Title: Homo sapiens CXCL2 C-X-C motif chemokine 2

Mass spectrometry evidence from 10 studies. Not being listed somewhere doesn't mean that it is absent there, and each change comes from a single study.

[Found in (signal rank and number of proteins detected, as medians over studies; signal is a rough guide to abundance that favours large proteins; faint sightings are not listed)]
  blood neutrophils | no. 3000 of 4400 (4 studies, 2500 to 3300)
  SNU-C5 cells (Homo sapiens with Escherichia coli) | no. 5900 of 9100 (1 study)

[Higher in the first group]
  nsp15 H235A EndoU mutant vs wild-type SARS-CoV-2 (72 h) — human stem cell-derived lung alveolar type II epithelial cells — 3.1x (n=3)
  nsp15 K290A EndoU mutant vs wild-type SARS-CoV-2 (72 h) — human stem cell-derived lung alveolar type II epithelial cells — 2.8x (n=3)
  LPS (6 h) vs unstimulated — human iPSC-derived macrophages (KOLF2 line) differentiated in culture — 3.1x (n=3)
  LPS (24 h) vs unstimulated — human iPSC-derived macrophages (KOLF2 line) differentiated in culture — 2.3x (n=3)
  erdafitinib-resistant vs parental — human JMSU1 bladder cancer cells — quantified only in resistant (n=3)
  IL-1β priming vs unprimed — conditioned medium of placenta-derived mesenchymal stromal cells from human donors — 33x (n=3)
  EPEC-0 infection (2 h) vs uninfected — human SNU-C5 colorectal cancer cells — 46x (n=2)
  EPEC-1 infection (2 h) vs uninfected — human SNU-C5 colorectal cancer cells — 68x (n=2)
  EPEC-2 infection (2 h) vs uninfected — human SNU-C5 colorectal cancer cells — 40x (n=2)
  EPEC-1 TirAA infection (2 h) vs uninfected — human SNU-C5 colorectal cancer cells — 67x (n=2)

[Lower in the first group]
  PAR2 agonist AC 264613 (100 µM, 3 h) vs untreated — neutrophil extracellular traps released by human blood neutrophils — 4.1x (n=3)